**Med21, Mediator of RNA polymerase II transcription subunit 21, Mus musculus**

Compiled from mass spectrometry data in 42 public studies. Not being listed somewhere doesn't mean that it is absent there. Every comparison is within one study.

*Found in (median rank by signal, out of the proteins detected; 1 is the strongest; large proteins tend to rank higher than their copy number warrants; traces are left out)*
* lung adenocarcinoma cells | rank 2400 of 5500 (1 study)
* Hepa 1-6 cells | rank 2600 of 6100 (2 studies, 1300 to 3900)
* KP-1 cells | rank 2300 of 3600 (1 study)
* astrocytes | rank 3300 of 6800 (2 studies, 2900 to 3600)
* KPK cells | rank 2500 of 3700 (1 study)
* pancreatic cancer cells | rank 3500 of 7100 (1 study)
* embryonic stem cells | rank 3200 of 5300 (7 studies, 1200 to 5000)
* hepatocytes | rank 3300 of 5300 (2 studies, 2200 to 4400)
* splenic red pulp macrophages | rank 3600 of 6400 (1 study)
* hepatoma cells | rank 4200 of 8600 (1 study)
* CD8+ T cells | rank 3900 of 7300 (2 studies, 3600 to 4200)
* primary myoblasts | rank 3500 of 6000 (1 study)
* microglia | rank 4300 of 8000 (2 studies, 2900 to 5700)
* embryonic fibroblasts | rank 4200 of 7700 (3 studies, 3600 to 5400)
* iKras PDAC cells | rank 3500 of 5100 (1 study)
* cytotoxic T cells | rank 4000 of 6600 (1 study)
* peritoneal macrophages | rank 4100 of 6800 (1 study)
* B16-F10 cells | rank 4400 of 7400 (1 study)
* hematopoietic progenitor cells | rank 4200 of 6600 (1 study)
* testis | rank 4900 of 8600 (1 study)
* spleen | rank 5100 of 8600 (2 studies, 4700 to 5500)
* spermatogonia | rank 4700 of 7300 (1 study)
* cortical neurons | rank 4600 of 6900 (1 study)
* blood progenitor cells | rank 5200 of 8300 (1 study)
* MIN6 cells | rank 5600 of 8300 (1 study)

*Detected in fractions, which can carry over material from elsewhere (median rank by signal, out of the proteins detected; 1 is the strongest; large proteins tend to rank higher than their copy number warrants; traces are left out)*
* embryonic stem cells, nucleus | rank 2000 of 6700 (1 study)

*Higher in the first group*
* EpCAM+ colonic epithelial cells sorted from distal colon of C57BL/6 mice | wild-type C. rodentium-attached cells (6 dpi) vs uninfected | 1.3-fold (n=3)
* EpCAM+ colonic epithelial cells sorted from distal colon of C57BL/6 mice | CRM12 C. rodentium-attached cells (6 dpi) vs uninfected | 1.4-fold (n=3)
* intestinal epithelial cells isolated from the colon of mice | wild-type Citrobacter rodentium infection vs uninfected | 1.6-fold (n=2)
* cultured primary mouse mast cells | IL-4 vs untreated | 1.6-fold (n=4)
* sorted male germ cells from mouse testis | round spermatids vs late diplotene spermatocytes | 3.3-fold (n=3)

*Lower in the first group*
* splenic follicular B cells from mice, sorted and activated in culture with anti-IgM and IL-4 for 24 h | Myc knockout vs control | 2.4-fold (n=3)
* Slc33a1 knockout KPK mouse lung cancer cells | Slc33a1 knockout with empty vector vs Slc33a1 cDNA add-back | 1.5-fold (n=3)
* mouse RAW264.7 macrophage cell line | IL-4 (48 h) vs untreated | quantified only in M0 untreated (n=3, technical repeats)
* spleen of C57BL/6J mice | 8 weeks vs 4 weeks of age | 1.5-fold (n=10)